## Proteins in bisected mouse metaphase II oocyte halves (1 to 408 of 2044)

Mature mouse eggs arrested at metaphase II were stripped of the zona pellucida and cut into two halves with a micromanipulation capillary, either across the animal–vegetal axis or along it, using the spindle as a landmark. Each half was digested and analysed on its own without amplification. The study asks whether the egg cytoplasm differs between regions, which could lead the first two blastomeres to inherit unequal maternal content. This page pools all halves, so it describes the egg as a whole.

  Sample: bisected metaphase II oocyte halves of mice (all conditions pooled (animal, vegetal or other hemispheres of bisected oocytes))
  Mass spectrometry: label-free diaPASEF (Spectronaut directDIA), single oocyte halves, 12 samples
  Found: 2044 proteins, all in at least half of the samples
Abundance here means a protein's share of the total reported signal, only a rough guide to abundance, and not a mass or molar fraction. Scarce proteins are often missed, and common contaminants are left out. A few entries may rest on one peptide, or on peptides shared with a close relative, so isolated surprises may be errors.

gene	share (%)	found in
Padi6	7.2	12/12
Ldhb	4.1	12/12
Uchl1	2.8	12/12
Actb	2.3	12/12
Khdc3	1.9	12/12
Prdx1	1.7	12/12
Hsp90aa1	1.7	12/12
Gemin5	1.7	12/12
Eef1a1	1.5	12/12
Rps27a	1.2	12/12
Pdia3	1.2	12/12
Hsp90ab1	1.1	12/12
Hspa8	1.1	12/12
Ube2d2	1	12/12
Tle6	1	12/12
Uhrf1	0.83	12/12
Irag2	0.83	12/12
Skp1	0.8	12/12
Hsp90b1	0.78	12/12
Prdx2	0.74	12/12
Nlrp14	0.72	12/12
Ooep	0.67	12/12
Ywhaz	0.65	12/12
Pecr	0.63	12/12
Pla2g4c	0.62	12/12
Tuba1b	0.59	12/12
Spata16	0.56	12/12
Nlrp5	0.55	12/12
Tubb4b	0.54	12/12
H2ac1	0.53	12/12
G6pdx	0.52	12/12
Bpgm	0.51	12/12
Aldh9a1	0.51	12/12
Ftdc2	0.49	12/12
Gapdh	0.45	12/12
Fbxw14	0.43	12/12
Ywhag	0.41	12/12
Fbxw21	0.4	12/12
Nlrp4f	0.38	12/12
Spin1	0.37	12/12
Hspa5	0.36	12/12
Ftdc1	0.35	12/12
Pkm	0.33	12/12
Npm2	0.33	12/12
Pebp1	0.32	12/12
Hspe1	0.32	12/12
Cdk1	0.32	12/12
H4c1	0.3	12/12
Gstm5	0.3	12/12
Dnmt1	0.3	12/12
Oas1e	0.28	12/12
Ywhae	0.27	12/12
Mtmr14	0.27	12/12
Cfl1	0.27	12/12
Gm2381	0.25	12/12
Fbxw24	0.25	12/12
Ran	0.25	12/12
Adss2	0.24	12/12
Tubb2a	0.24	12/12
Gyg1	0.23	12/12
Ybx2	0.23	12/12
Fbxw19	0.23	12/12
Zbed3	0.23	12/12
Ggct	0.22	12/12
Cltc	0.21	12/12
St13	0.21	12/12
P4hb	0.21	12/12
Tubb2b	0.21	12/12
Calr	0.21	12/12
Deup1	0.21	12/12
Gdi2	0.21	12/12
Nlrp2	0.2	12/12
Anxa7	0.2	12/12
Ppia	0.2	12/12
Atp5f1b	0.2	12/12
Hspd1	0.19	12/12
Ywhaq	0.18	12/12
Aldh2	0.18	12/12
Nlrp9b	0.18	12/12
Rdx	0.17	12/12
Atp5f1a	0.17	12/12
H3-5/H3c1/H3c2/…	0.17	12/12
Vim	0.17	12/12
S100a4	0.17	12/12
Nudt5	0.16	12/12
Paox	0.16	12/12
Pfn1	0.16	12/12
Fbxw16	0.15	12/12
Dppa5a	0.15	12/12
Eloc	0.15	12/12
Eef2	0.15	12/12
Rpl27a	0.15	12/12
H2bc7/H2bc14/H2bc3/…	0.15	12/12
Rps19	0.14	12/12
Oog4	0.14	12/12
Uba1	0.14	12/12
Cryl1	0.14	12/12
Eif4a2	0.14	12/12
Pdia6	0.14	12/12
Vcp	0.14	12/12
Rnf114	0.14	12/12
Kpnb1	0.14	12/12
Plaa	0.14	12/12
Ckb	0.14	12/12
Arf3/Arf1	0.14	12/12
Tubb5	0.14	12/12
Otub1	0.13	12/12
Eno1	0.13	12/12
Nudc	0.13	12/12
Akr1b1	0.13	12/12
Rab11b/Rab11a	0.13	12/12
Arg2	0.13	12/12
Ube2k	0.13	12/12
Ddx6	0.13	12/12
Igf2bp2	0.13	12/12
Aldh7a1	0.12	12/12
Aldoa	0.12	12/12
Hspa1l	0.12	12/12
Arf5	0.12	12/12
Carhsp1	0.12	12/12
Stip1	0.12	12/12
Cul1	0.11	12/12
Akr1a1	0.11	12/12
Vapa	0.11	12/12
Ezhip	0.11	12/12
Prdx5	0.11	12/12
Gsta4	0.11	12/12
Nsf	0.11	12/12
Ak4	0.11	12/12
Hnrnpa1	0.11	12/12
Pgk1	0.1	12/12
Gdpd1	0.1	12/12
Rps12	0.1	10/12
Mdh2	0.1	12/12
Psmf1	0.099	12/12
Acox3	0.098	12/12
Sh3bgrl3	0.098	12/12
Acat1	0.097	12/12
Rps9	0.097	12/12
Clta	0.097	12/12
Eif5a	0.097	12/12
Eif4a1	0.097	12/12
Ddb1	0.096	12/12
Hsph1	0.095	12/12
Rab1a	0.095	12/12
Gstp1	0.094	12/12
Pgs1	0.093	12/12
Fn1	0.093	12/12
Tmem14c	0.092	8/12
Lyz2	0.091	12/12
Ywhab	0.09	12/12
Ndufa4	0.089	12/12
Dstn	0.087	12/12
Hnrnpa0	0.086	11/12
Slc25a3	0.084	12/12
Anxa2	0.084	12/12
Rps15a	0.083	12/12
Sugt1	0.083	12/12
Cs	0.083	12/12
Slc25a31	0.082	12/12
Rab14	0.082	12/12
Cand1	0.082	12/12
Psmd9	0.081	12/12
Slc25a4	0.081	12/12
Cltb	0.08	12/12
Tpd52	0.08	12/12
Vma21	0.079	12/12
Rufy1	0.079	12/12
Slc25a5	0.079	12/12
Cfl2	0.079	12/12
Aass	0.079	12/12
Nap1l4	0.078	12/12
Gm20390	0.078	12/12
Fkbp2	0.077	12/12
Ogdh	0.077	12/12
Hnrnpf	0.075	11/12
Elobl	0.075	12/12
Hspa9	0.074	12/12
Rab3d	0.074	12/12
Astl	0.074	12/12
Mif	0.073	12/12
Hint1	0.073	12/12
S100a6	0.073	12/12
Vdac3	0.073	12/12
Obox1	0.072	12/12
Pdia4	0.072	12/12
Cdo1	0.071	12/12
Rpl4	0.071	12/12
Fbxw18	0.071	12/12
Rack1	0.069	12/12
Atp5if1	0.069	12/12
Tmsb10	0.069	12/12
Lsm14b	0.068	12/12
Rps18	0.068	12/12
Lcp1	0.068	12/12
Banf1	0.068	10/12
Ahcy	0.067	12/12
Tpt1	0.067	12/12
S100a9	0.067	12/12
Tubb6	0.067	12/12
Ldhc	0.066	12/12
Phb1	0.066	12/12
Eef1d	0.066	12/12
Tmed10	0.066	12/12
Rps13	0.066	12/12
Glrx	0.066	9/12
Cct8	0.066	12/12
Adk	0.066	12/12
Cct7	0.065	12/12
Ak2	0.065	12/12
Galm	0.064	12/12
Cox4i1	0.064	12/12
Marchf5	0.063	12/12
Pdcd5	0.063	12/12
Akr7a2	0.063	12/12
Cox5b	0.063	12/12
Gdf9	0.063	12/12
Myl12b	0.063	12/12
Tbca	0.063	12/12
Hsd17b4	0.063	12/12
Canx	0.062	12/12
Gpi	0.062	12/12
Nipsnap2	0.061	12/12
Dnaja2	0.061	12/12
Phb2	0.061	12/12
Pcna	0.06	12/12
Rab2a	0.06	12/12
Bub1b	0.059	12/12
Dad1	0.059	12/12
Rbx1	0.059	11/12
Ywhah	0.059	12/12
Nedd8	0.059	12/12
Rps14	0.058	12/12
Fbxw26	0.058	12/12
Rpl31	0.058	12/12
Tsc22d2	0.058	12/12
Pvalb	0.058	12/12
G3bp2	0.058	12/12
Tcp1	0.058	12/12
Ddx3x	0.057	12/12
Dnaja4	0.056	12/12
Rps23	0.056	12/12
Tpm3	0.056	12/12
Rab7a	0.056	12/12
Atp2a2	0.056	12/12
Rpl5	0.056	12/12
Miox	0.056	12/12
Arl8b	0.056	12/12
Hyou1	0.055	12/12
Eif1a/Eif1ax	0.055	12/12
Fbxw15	0.055	12/12
Ubfd1	0.055	12/12
Cyb5r3	0.055	12/12
Mvp	0.055	12/12
Prdx3	0.055	12/12
Rps3	0.055	12/12
Rps5	0.055	12/12
Kbtbd8	0.054	12/12
Pabpc1l	0.054	12/12
Rps8	0.054	12/12
Idh3a	0.054	12/12
Park7	0.054	12/12
Pcbp1	0.054	12/12
Gda	0.053	12/12
Ppib	0.053	12/12
Rps11	0.053	12/12
Cwc25	0.053	12/12
Kpna2	0.053	12/12
Thop1	0.053	12/12
Rpl10	0.053	12/12
Hspa4	0.053	12/12
Rpn1	0.052	12/12
Eef1g	0.052	12/12
Pdha1	0.052	12/12
Cops4	0.052	12/12
Hnrnpa2b1	0.052	12/12
Rpl19	0.051	12/12
Nlrp9c	0.051	12/12
Gnb1	0.051	12/12
Myl6	0.051	12/12
Psmd5	0.051	12/12
Rps7	0.051	12/12
Parl	0.051	12/12
Ybx3	0.051	12/12
Pcbp2	0.051	12/12
Hadhb	0.051	12/12
Rpl7a	0.05	12/12
Rpl27	0.05	12/12
Rpl23	0.05	12/12
Cops3	0.049	12/12
Ube2n	0.049	12/12
Sypl1	0.049	12/12
Cct4	0.049	12/12
Fh	0.049	12/12
Ube2m	0.049	12/12
Acp1	0.049	12/12
Cct2	0.049	12/12
Eno3	0.049	12/12
Rpl28	0.049	12/12
Insrr	0.048	12/12
Rpl8	0.048	12/12
Copb1	0.048	12/12
Ecpas	0.047	12/12
Msn	0.047	11/12
Rab5c	0.047	12/12
Hnrnpu	0.047	12/12
Get3	0.047	12/12
Sec61b	0.047	12/12
Sub1	0.047	12/12
Rad23b	0.047	12/12
Rps20	0.047	12/12
Rpn2	0.047	12/12
Actbl2	0.046	12/12
Rpl15	0.046	12/12
Fxr1	0.046	12/12
Anp32b	0.046	12/12
Cct6a	0.045	12/12
Dld	0.045	12/12
Atp5pb	0.045	12/12
Eif4e1b	0.045	12/12
Cox7c	0.045	12/12
Cops2	0.045	12/12
Rpsa	0.045	12/12
Cox7a2	0.045	12/12
Mat2b	0.044	12/12
Nampt	0.044	12/12
Rpl22	0.044	12/12
Atp5f1c	0.044	12/12
Cul4b	0.044	12/12
Aifm1	0.044	12/12
Arcn1	0.044	12/12
Tmed9	0.044	12/12
Rhpn2	0.043	12/12
Rpl23a	0.043	12/12
Nsfl1c	0.043	12/12
Rps2	0.043	12/12
Rpl3	0.043	12/12
Hnrnpk	0.043	12/12
Myh9	0.043	12/12
Glo1	0.042	12/12
Lsm6	0.042	12/12
Eif4enif1	0.042	12/12
Cycs	0.042	12/12
Tcl1a	0.042	12/12
Hsd17b10	0.042	12/12
Dsp	0.042	12/12
Rbbp7	0.042	12/12
Oas1d	0.041	12/12
Arhgdia	0.041	12/12
Snrpg	0.041	12/12
Calm1/Calm2/Calm3	0.04	12/12
G3bp1	0.04	12/12
Rtn4	0.04	12/12
Ahsa1	0.04	12/12
C2cd6	0.04	10/12
Wdr1	0.04	12/12
Lancl1	0.039	12/12
Capzb	0.039	12/12
Gps1	0.039	12/12
Atp6v1b2	0.039	12/12
Pafah1b3	0.039	12/12
Immt	0.039	12/12
Rps25	0.039	12/12
Cops8	0.039	12/12
Fkbp1a	0.039	12/12
Fabp5	0.039	12/12
Cdc42	0.039	12/12
Coro1a	0.039	12/12
Cops5	0.039	12/12
Arpc4	0.038	12/12
Prkcsh	0.038	12/12
Slc45a3	0.038	12/12
Bcl2l10	0.038	12/12
Tpd52l2	0.038	12/12
Rpl13	0.038	12/12
H1.8	0.038	12/12
Cox17	0.038	12/12
Oosp1	0.038	12/12
Srsf1	0.038	12/12
Pfdn1	0.038	12/12
Dppa3	0.037	12/12
Ppp2r1a	0.037	12/12
Slbp	0.037	12/12
Vamp7	0.037	12/12
Vat1	0.037	12/12
Lrrc47	0.037	12/12
0610012G03Rik	0.037	12/12
Npm1	0.037	12/12
Rps4x	0.036	12/12
Rps16	0.036	12/12
E330021D16Rik	0.036	12/12
Ranbp1	0.036	12/12
Actn1	0.036	12/12
Lcn2	0.036	12/12
Uchl3	0.036	12/12
Pgam1	0.036	12/12
Cct5	0.036	12/12
Afg3l2	0.036	12/12
Elob	0.036	12/12
Paip1	0.036	12/12
Dnaja1	0.036	12/12
Vdac2	0.036	12/12
Cops7a	0.036	12/12
Naca	0.035	12/12
Pls1	0.035	12/12
Pdcd6ip	0.035	12/12
Hnrnpa3	0.035	12/12
Prune1	0.035	12/12

Components of the subcortical maternal complex are prominent: Padi6 tops the list, with Khdc3, Tle6, Ooep and Nlrp5 further down, along with Nlrp14. Other maternal factors such as Uhrf1, Npm2 and Spin1 also rank fairly high, next to glycolytic and chaperone proteins (Ldhb, Hsp90, Hspa8) typical of the egg cytoplasm. Because each sample is half of a single cell, low-abundance rows rest on very little material.